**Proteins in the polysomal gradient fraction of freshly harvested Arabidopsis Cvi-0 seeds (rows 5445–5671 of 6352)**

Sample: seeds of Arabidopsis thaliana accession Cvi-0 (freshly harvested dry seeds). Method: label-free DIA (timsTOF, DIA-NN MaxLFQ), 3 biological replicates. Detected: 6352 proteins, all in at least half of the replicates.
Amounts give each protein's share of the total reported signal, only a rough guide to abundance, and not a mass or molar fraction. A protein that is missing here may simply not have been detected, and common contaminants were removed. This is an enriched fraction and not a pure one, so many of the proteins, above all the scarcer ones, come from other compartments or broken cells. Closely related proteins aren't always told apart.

| Rank | Gene | Description | Amount (ppm) | Annotated in |
| --- | --- | --- | --- | --- |
| 5445 | CML13 | Probable calcium-binding protein CML13 | 5.6 |  |
| 5446 | KAKU4 | Protein KAKU4 | 5.6 | nucleus |
| 5447 | SLP2 | Shewanella-like protein phosphatase 2 | 5.6 | cytoplasm and cytosol |
| 5448 | IMPDH | Inosine-5'-monophosphate dehydrogenase 1 | 5.6 | cytoplasm |
| 5449 | DSK2B | Ubiquitin domain-containing protein DSK2b | 5.6 | nucleus and cytoplasm |
| 5450 | VPS36 | Vacuolar protein sorting-associated protein 36 | 5.5 | endosome |
| 5451 | PP4R2L | Serine/threonine-protein phosphatase 4 regulatory subunit-like protein | 5.5 |  |
| 5452 | SQS2 | Inactive squalene synthase 2 | 5.5 | endoplasmic reticulum |
| 5453 | AT3G23760.1 | Transferring glycosyl group transferase | 5.5 |  |
| 5454 | At3g26950 | At3g26950 | 5.5 |  |
| 5455 | SKIP22 | F-box protein SKIP22 | 5.5 | nucleus |
| 5456 | VSP1 | Vegetative storage protein 1 | 5.5 |  |
| 5457 | At1g06550 | 3-hydroxyisobutyryl-CoA hydrolase-like protein 5 | 5.5 |  |
| 5458 | OVA2 | Isoleucine--tRNA ligase, chloroplastic/mitochondrial | 5.5 | plastid and chloroplast |
| 5459 | P2 | NADP-dependent alkenal double bond reductase P2 | 5.5 |  |
| 5460 | RS31 | Serine/arginine-rich splicing factor RS31 | 5.5 | nucleus and nucleoplasm |
| 5461 | TIM44-2 | Mitochondrial import inner membrane translocase subunit TIM44-2 | 5.5 | mitochondrion |
| 5462 | CHR4 | Protein CHROMATIN REMODELING 4 | 5.5 | nucleus |
| 5463 | At1g64385 | At1g64385 | 5.5 |  |
| 5464 | At2g34750 | RNA polymerase I specific transcription initiation factor RRN3 protein | 5.5 |  |
| 5465 | At5g15880 | At5g15880 | 5.5 |  |
| 5466 | U2AF65B | Splicing factor U2af large subunit B | 5.5 | nucleus |
| 5467 | SYP31 | Syntaxin-31 | 5.5 | Golgi and cytoplasm |
| 5468 | CHS | Chalcone synthase | 5.5 |  |
| 5469 | TPR10 | Ankyrin repeat family protein | 5.5 |  |
| 5470 | WRKY3 | Probable WRKY transcription factor 3 | 5.5 | nucleus |
| 5471 | SAC3A | SAC3 family protein A | 5.5 | nucleus |
| 5472 | GSTU7 | Glutathione S-transferase U7 | 5.4 | cytoplasm and cytosol |
| 5473 | NADP-ME2 | NADP-dependent malic enzyme 2 | 5.4 | cytoplasm |
| 5474 | At5g10370 | ATP-dependent RNA helicase DEAH12, chloroplastic | 5.4 | plastid and chloroplast |
| 5475 | MTERF5 | Transcription termination factor MTERF5, chloroplastic | 5.4 | plastid and chloroplast |
| 5476 | At3g19740 | P-loop containing nucleoside triphosphate hydrolases superfamily protein | 5.4 |  |
| 5477 | REM19 | B3 domain-containing protein REM19 | 5.4 | nucleus |
| 5478 | MEFG2/MEFG1 | Elongation factor G-2, mitochondrial | 5.4 | mitochondrion |
| 5479 | MSRA5 | Peptide methionine sulfoxide reductase A5 | 5.4 |  |
| 5480 | ECI3 | Enoyl-CoA delta isomerase 3 | 5.4 | cytoplasm and nucleus |
| 5481 | TAF14B | Transcription initiation factor TFIID subunit 14b | 5.4 | cytoplasm and nucleus |
| 5482 | NLP9 | Protein NLP9 | 5.4 | nucleus |
| 5483 | KIN17 | KIN17-like protein | 5.4 | nucleus |
| 5484 | ECT8 | YTH domain-containing family protein | 5.4 |  |
| 5485 | At1g27900 | Probable pre-mRNA-splicing factor ATP-dependent RNA helicase DEAH4 | 5.4 |  |
| 5486 | At5g15980 | Small ribosomal subunit protein mS81 (rPPR8) | 5.4 | mitochondrion |
| 5487 | UTR3 | UDP-galactose/UDP-glucose transporter 3 | 5.4 | endoplasmic reticulum and Golgi |
| 5488 | PYL2 | Abscisic acid receptor PYL2 | 5.4 | cytoplasm and nucleus |
| 5489 | At5g48340 | Uncharacterized protein At5g48340 | 5.4 |  |
| 5490 | DL3960W | BTB/POZ domain-containing protein | 5.4 |  |
| 5491 | MSR1 | Protein MANNAN SYNTHESIS-RELATED 1 | 5.4 | Golgi |
| 5492 | EXO70B1 | Exocyst complex component EXO70B1 | 5.4 | cytoplasmic vesicle and phagosome |
| 5493 | TRM13 | tRNA:m(4)X modification enzyme TRM13 | 5.4 |  |
| 5494 | BRCC36B | Mov34/MPN/PAD-1 family protein | 5.4 |  |
| 5495 | LPA3 | Protein LPA3 | 5.3 | plastid and chloroplast |
| 5496 | UBA2C | UBP1-associated protein 2C | 5.3 | nucleus |
| 5497 | CCR4-6 | Carbon catabolite repressor protein 4 homolog 6 | 5.3 | nucleus and cytoplasm |
| 5498 | TUBB8 | Tubulin beta-8 chain | 5.3 | cytoplasm and cytoskeleton |
| 5499 | HGPT | Hypoxanthine phosphoribosyltransferase | 5.3 |  |
| 5500 | GLCAT14A | Beta-glucuronosyltransferase GlcAT14A | 5.3 | Golgi |
| 5501 | At5g16950 | AT5g16950/F2K13_100 | 5.3 |  |
| 5502 | CP2 | 2-oxoglutarate and iron-dependent oxygenase domain-containing protein CP2 | 5.3 | nucleus and nucleoplasm |
| 5503 | FOLD1 | Bifunctional protein FolD 1, mitochondrial | 5.3 | mitochondrion |
| 5504 | SSU72 | RNA polymerase II subunit A C-terminal domain phosphatase SSU72 | 5.3 |  |
| 5505 | MHM17.12 | At5g57000 | 5.3 |  |
| 5506 | CPK9 | Calcium-dependent protein kinase 9 | 5.3 | cell membrane |
| 5507 | At3g21360 | Clavaminate synthase-like protein At3g21360 | 5.3 |  |
| 5508 | ATL24 | NEP1-interacting protein-like 2 | 5.3 | membrane |
| 5509 | At1g56290 | CwfJ-like family protein | 5.3 |  |
| 5510 | At2g43630 | Nucleusenvelope protein | 5.3 |  |
| 5511 | At2g25430 | Putative clathrin assembly protein At2g25430 | 5.3 | membrane and clathrin-coated pit |
| 5512 | At3g03570 | Signal transducer, putative (DUF3550/UPF0682) | 5.3 |  |
| 5513 | TH2 | Bifunctional TH2 protein, mitochondrial | 5.3 | mitochondrion and cytoplasm |
| 5514 | BRCC36A | At1g80210/F18B13_28 | 5.3 |  |
| 5515 | RH6 | DEAD-box ATP-dependent RNA helicase 6 | 5.3 | cytoplasm and p-body |
| 5516 | At1g08220 | ATPase complex subunit | 5.3 |  |
| 5517 | TTM2 | Inorganic pyrophosphatase TTM2 | 5.3 | mitochondrion |
| 5518 | At4g28740 | LOW PSII ACCUMULATION-like protein | 5.3 |  |
| 5519 | At4g11160 | Translation initiation factor IF-2, mitochondrial | 5.3 |  |
| 5520 | At2g21960 | Expressed protein | 5.3 |  |
| 5521 | DBR1 | Lariat debranching enzyme | 5.3 | nucleus |
| 5522 | OFUT5 | O-fucosyltransferase 5 | 5.3 | membrane |
| 5523 | PAE9 | Pectin acetylesterase 9 | 5.2 | secreted and cell wall |
| 5524 | TRM82 | tRNA (guanine-N(7)-)-methyltransferase non-catalytic subunit | 5.2 |  |
| 5525 | At1g77800 | PHD finger family protein | 5.2 |  |
| 5526 | At1g60995 | Membralin-like protein At1g60995 | 5.2 | membrane |
| 5527 | INVC/INVA | Alkaline/neutral invertase C, mitochondrial | 5.2 | mitochondrion |
| 5528 | RH24 | DEAD-box ATP-dependent RNA helicase 24 | 5.2 |  |
| 5529 | VSP3 | Acid phosphatase-like protein | 5.2 |  |
| 5530 | RABH1A | Ras-related protein RABH1a | 5.2 | Golgi |
| 5531 | UNE6 | LUC7 related protein | 5.2 |  |
| 5532 | INO80 | Chromatin-remodeling ATPase INO80 | 5.2 | nucleus |
| 5533 | At4g22530 | S-adenosyl-L-methionine-dependent methyltransferases superfamily protein | 5.2 |  |
| 5534 | ycf4 | Photosystem I assembly protein Ycf4 | 5.2 | plastid and chloroplast |
| 5535 | RRP6L3 | Protein RRP6-like 3 | 5.2 | cytoplasm and cytosol |
| 5536 | ISE3 | At2g25570 | 5.2 |  |
| 5537 | RRP6L2 | Protein RRP6-like 2 | 5.2 | nucleus and nucleolus |
| 5538 | CB5-A | Cytochrome b5 isoform A | 5.2 | plastid and chloroplast |
| 5539 | RLT2 | Homeobox-DDT domain protein RLT2 | 5.2 | nucleus |
| 5540 | PRP40A | Pre-mRNA-processing protein 40A | 5.1 | nucleus |
| 5541 | At5g51130 | Probable RNA methyltransferase At5g51130 | 5.1 |  |
| 5542 | RH18 | DEAD-box ATP-dependent RNA helicase 18 | 5.1 |  |
| 5543 | RAD23C | Ubiquitin receptor RAD23c | 5.1 | nucleus and cytoplasm |
| 5544 | CAT4 | Cationic amino acid transporter 4, vacuolar | 5.1 | vacuole |
| 5545 | CBE1 | Chorismate synthase | 5.1 |  |
| 5546 | At1g08570 | Thioredoxin-like 1-1, chloroplastic | 5.1 | plastid and chloroplast |
| 5547 | ALA1 | Phospholipid-transporting ATPase 1 | 5.1 | endoplasmic reticulum and cell membrane |
| 5548 | NLP2 | Deaminated glutathione amidase, chloroplastic/cytosolic | 5.1 | plastid and chloroplast |
| 5549 | At4g26965 | NADH dehydrogenase [ubiquinone] 1 alpha subcomplex subunit 12 | 5.1 |  |
| 5550 | F13G24.170 | Dentin sialophosphoprotein-like protein | 5.1 |  |
| 5551 | At4g32290 | At4g32290 | 5.1 |  |
| 5552 | ATJ1 | Chaperone protein dnaJ 1, mitochondrial | 5.1 | mitochondrion |
| 5553 | IAN9 | Immune-associated nucleotide-binding protein 9 | 5.1 |  |
| 5554 | FIE | Polycomb group protein FERTILIZATION-INDEPENDENT ENDOSPERM | 5.1 | nucleus |
| 5555 | rps5 | Small ribosomal subunit protein uS5c | 5.1 | plastid and chloroplast |
| 5556 | IQM4 | IQ domain-containing protein IQM4 | 5.1 | cytoplasm and nucleus |
| 5557 | UBP24 | Ubiquitin carboxyl-terminal hydrolase 24 | 5.1 |  |
| 5558 | ZIF1 | Protein ZINC INDUCED FACILITATOR 1 | 5.1 | vacuole |
| 5559 | LLR1 | Di-glucose binding protein with Leucine-rich repeat domain-containing protein | 5.1 |  |
| 5560 | CPK8 | Calcium-dependent protein kinase 8 | 5.1 | cell membrane |
| 5561 | AGD12 | ADP-ribosylation factor GTPase-activating protein AGD12 | 5.1 | Golgi and cell membrane |
| 5562 | FPGS2 | Folylpolyglutamate synthase | 5.1 | mitochondrion |
| 5563 | MBB18.15 | Proline-rich spliceosome-associated (PSP) family protein / zinc knuckle (CCHC-type) family protein | 5.1 |  |
| 5564 | BGLU46 | Beta-glucosidase 46 | 5.1 |  |
| 5565 | At3g02060 | ATP-dependent DNA helicase At3g02060, chloroplastic | 5.1 | plastid and chloroplast |
| 5566 | At5g56450 | Probable ADP,ATP carrier protein At5g56450 | 5 | membrane |
| 5567 | FUT3 | Fucosyltransferase 3 | 5 | Golgi |
| 5568 | At1g71240 | Chromosome-partitioning protein, putative (DUF639) | 5 |  |
| 5569 | MMI9.18 | Plant invertase/pectin methylesterase inhibitor superfamily protein | 5 |  |
| 5570 | KINUB | Kinesin-like protein KIN-UB | 5 | cytoplasm and cytoskeleton |
| 5571 | At2g30105 | LRR repeats and ubiquitin-like domain-containing protein At2g30105 | 5 |  |
| 5572 | VPS32.2 | Vacuolar protein sorting-associated protein 32 homolog 2 | 5 | endosome |
| 5573 | At3g58690 | Protein kinase superfamily protein | 5 |  |
| 5574 | FKBP42 | Peptidyl-prolyl cis-trans isomerase FKBP42 | 5 | cell membrane and vacuole |
| 5575 | SBT6.1 | Subtilisin-like protease SBT6.1 | 5 | Golgi |
| 5576 | CYP705A21 | Cytochrome P450, family 705, subfamily A, polypeptide 21 | 5 |  |
| 5577 | PPA5/PPA1 | Soluble inorganic pyrophosphatase 5 | 5 | cytoplasm |
| 5578 | UBP23 | Ubiquitin carboxyl-terminal hydrolase 23 | 5 |  |
| 5579 | At1g78180 | Probable mitochondrial adenine nucleotide transporter BTL2 | 5 | mitochondrion |
| 5580 | At3g15410 | Leucine-rich repeat (LRR) family protein | 5 |  |
| 5581 | SAR1B | Small COPII coat GTPase SAR1B | 5 | endoplasmic reticulum and Golgi |
| 5582 | At1g61900 | Uncharacterized GPI-anchored protein At1g61900 | 5 | cell membrane |
| 5583 | At3g24190 | AT3g24190/MUJ8_17 | 5 |  |
| 5584 | PPR336 | Small ribosomal subunit protein mS86 (rPPR1) | 5 | mitochondrion |
| 5585 | PUB13 | U-box domain-containing protein 13 | 5 | nucleus and cytoplasm |
| 5586 | URGT1 | UDP-rhamnose/UDP-galactose transporter 1 | 5 | Golgi |
| 5587 | UGD4 | UDP-glucose 6-dehydrogenase 4 | 5 |  |
| 5588 | PFK6 | ATP-dependent 6-phosphofructokinase 6 | 5 | cytoplasm |
| 5589 | PATL4 | Patellin-4 | 5 | membrane and cytoplasm |
| 5590 | SEU | Transcriptional corepressor SEUSS | 5 | nucleus and nucleoplasm |
| 5591 | LOT1 | SAP domain-containing protein | 5 |  |
| 5592 | TZP | Zinc knuckle (CCHC-type) family protein | 5 |  |
| 5593 | At4g19900 | Uncharacterized protein At4g19900 | 5 |  |
| 5594 | WDR55 | WD repeat-containing protein 55 | 5 | nucleus and cytoplasm |
| 5595 | At1g48930 | Endoglucanase 5 | 4.9 | secreted |
| 5596 | CDC27B | Cell division cycle protein 27 homolog B | 4.9 | nucleus |
| 5597 | SDR3a | Short-chain dehydrogenase reductase 3a | 4.9 |  |
| 5598 | TPS15 | Terpenoid synthase 15 | 4.9 | cytoplasm |
| 5599 | ABCI11 | ABC transporter I family member 11, chloroplastic | 4.9 | plastid and chloroplast |
| 5600 | At1g32730 | Electron carrier/iron ion-binding protein | 4.9 |  |
| 5601 | SUVR2 | Probable inactive histone-lysine N-methyltransferase SUVR2 | 4.9 | nucleus and chromosome |
| 5602 | At1g03900 | Uncharacterized protein At1g03900 | 4.9 |  |
| 5603 | MSH1 | DNA mismatch repair protein MSH1, mitochondrial | 4.9 | mitochondrion and plastid |
| 5604 | OFUT27 | O-fucosyltransferase 27 | 4.9 | membrane |
| 5605 | CC1 | Transmembrane protein | 4.9 |  |
| 5606 | SRG1 | Protein SRG1 | 4.9 |  |
| 5607 | At5g24010 | Probable receptor-like protein kinase At5g24010 | 4.8 | membrane |
| 5608 | TIO | Serine/threonine-protein kinase TIO | 4.8 | cytoplasm and cytoskeleton |
| 5609 | MDN11.10 | 2-oxoglutarate (2OG) and Fe(II)-dependent oxygenase superfamily protein | 4.8 |  |
| 5610 | GAUT3 | Probable galacturonosyltransferase 3 | 4.8 | Golgi |
| 5611 | NTP8 | Nucleotidyltransferase | 4.8 |  |
| 5612 | ATHD-1 | Emb|CAB87702.1 | 4.8 |  |
| 5613 | At1g05840 | Eukaryotic aspartyl protease family protein | 4.8 |  |
| 5614 | OVA5 | Lysine--tRNA ligase, chloroplastic/mitochondrial | 4.8 | plastid and chloroplast |
| 5615 | CHLM | Magnesium protoporphyrin IX methyltransferase, chloroplastic | 4.8 | plastid and chloroplast |
| 5616 | At3g16850 | Pectin lyase-like superfamily protein | 4.8 |  |
| 5617 | ERF113 | Ethylene-responsive transcription factor ERF113 | 4.8 | nucleus |
| 5618 | At1g68300 | Adenine nucleotide alpha hydrolases-like superfamily protein | 4.8 |  |
| 5619 | PGLP2 | Phosphoglycolate phosphatase 2 | 4.8 |  |
| 5620 | AGD5 | ADP-ribosylation factor GTPase-activating protein AGD5 | 4.8 | Golgi and endosome |
| 5621 | At3g55605 | At3g55605 | 4.8 |  |
| 5622 | NFD3 | Small ribosomal subunit protein uS11m | 4.7 | mitochondrion |
| 5623 | At5g22620 | Probable 2-carboxy-D-arabinitol-1-phosphatase | 4.7 | plastid and chloroplast |
| 5624 | At3g21215 | AT3G21215 protein | 4.7 |  |
| 5625 | PIC30 | At2g39210/T16B24.15 | 4.7 |  |
| 5626 | UNI | Disease resistance protein UNI | 4.7 |  |
| 5627 | CALS7 | Callose synthase 7 | 4.7 | cell membrane |
| 5628 | ARFB1C | ADP-ribosylation factor | 4.7 |  |
| 5629 | SAT32 | Interferon-related developmental regulator family protein / IFRD protein family | 4.7 |  |
| 5630 | T22K7_60 | Late embryogenesis abundant (LEA) hydroxyproline-rich glycoprotein family | 4.7 |  |
| 5631 | PRP38 | Pre-mRNA-splicing factor 38 | 4.7 | nucleus |
| 5632 | At4g38225 | Glycerol kinase | 4.7 |  |
| 5633 | OFUT16 | O-fucosyltransferase 16 | 4.7 | membrane |
| 5634 | SEI2 | Seipin-2 | 4.7 | endoplasmic reticulum |
| 5635 | At3g25120 | At2g45250 | 4.7 |  |
| 5636 | At3g02510 | Regulator of chromosome condensation (RCC1) family protein | 4.6 |  |
| 5637 | P4H12 | Probable prolyl 4-hydroxylase 12 | 4.6 | endoplasmic reticulum |
| 5638 | At2g23890 | HAD-superfamily hydrolase, subfamily IG, 5'-nucleotidase | 4.6 |  |
| 5639 | NPC1 | Non-specific phospholipase C1 | 4.6 | secreted |
| 5640 | At1g17010 | 2-oxoglutarate (2OG) and Fe(II)-dependent oxygenase superfamily protein | 4.6 |  |
| 5641 | MRE11 | Double-strand break repair protein MRE11 | 4.6 | nucleus and chromosome |
| 5642 | At1g02180 | Ferredoxin-like protein | 4.6 |  |
| 5643 | PUB7 | U-box domain-containing protein 7 | 4.6 |  |
| 5644 | DTX47 | Protein DETOXIFICATION 47, chloroplastic | 4.6 | plastid and chloroplast |
| 5645 | EMB1187 | Probable ethanolamine kinase | 4.6 |  |
| 5646 | CPK1 | Calcium-dependent protein kinase 1 | 4.6 | peroxisome |
| 5647 | At2g03640 | Nuclear transport factor 2 (NTF2) family protein with RNA binding (RRM-RBD-RNP motifs) domain-containing protein | 4.6 |  |
| 5648 | At1g75680 | Endoglucanase 10 | 4.6 | secreted |
| 5649 | MXI22.13 | At5g50410 | 4.6 |  |
| 5650 | CIP111 | Calmodulin-interacting protein 111 | 4.6 |  |
| 5651 | CYP96A1 | Cytochrome P450, family 96, subfamily A, polypeptide 1 | 4.6 |  |
| 5652 | SQE6 | Squalene epoxidase 6 | 4.6 | membrane |
| 5653 | At4g25290 | DNA photolyase | 4.6 |  |
| 5654 | At5g14680 | Adenine nucleotide alpha hydrolases-like superfamily protein | 4.5 |  |
| 5655 | F24M12.50 | At3g51010 | 4.5 |  |
| 5656 | TFCA | Tubulin-folding cofactor A | 4.5 |  |
| 5657 | OPR1 | 12-oxophytodienoate reductase 1 | 4.5 | cytoplasm |
| 5658 | CYP72A7 | Cytochrome P450 | 4.5 |  |
| 5659 | SRT2 | NAD-dependent protein deacylase SRT2 | 4.5 | mitochondrion and nucleus |
| 5660 | TRAPPC4 | Trafficking protein particle complex subunit | 4.5 |  |
| 5661 | At1g34270 | Exostosin family protein | 4.5 |  |
| 5662 | RCF3 | RNA-binding KH domain-containing protein RCF3 | 4.5 | nucleus |
| 5663 | At2g46320 | Mitochondrial substrate carrier family protein | 4.5 |  |
| 5664 | ALMT9 | Aluminum-activated malate transporter 9 | 4.5 | vacuole |
| 5665 | At4g24430 | rhamnogalacturonan endolyase | 4.5 |  |
| 5666 | PGIP2 | Polygalacturonase inhibitor 2 | 4.5 | secreted and cell wall |
| 5667 | PILS3 | Protein PIN-LIKES 3 | 4.5 | endoplasmic reticulum |
| 5668 | At2g37990 | Ribosome biogenesis regulatory protein homolog | 4.5 | nucleus |
| 5669 | PME7 | Probable pectinesterase/pectinesterase inhibitor 7 | 4.5 | secreted and cell wall |
| 5670 | At2g37240 | Thioredoxin-like protein AAED1, chloroplastic | 4.5 | plastid and chloroplast |
| 5671 | MNF13.60 | Protein kinase ATN1 | 4.5 |  |